Daphnia magna Serine/threonine-protein phosphatase (APZ42_021624)

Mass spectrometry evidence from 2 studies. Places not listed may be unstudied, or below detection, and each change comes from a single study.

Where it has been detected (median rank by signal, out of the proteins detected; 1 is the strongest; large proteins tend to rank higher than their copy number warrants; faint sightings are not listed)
- whole body — no. 1200 of 4400 (1 study)
- gut — no. 1600 of 5000 (1 study)
- whole organism — no. 1300 of 2300 (1 study)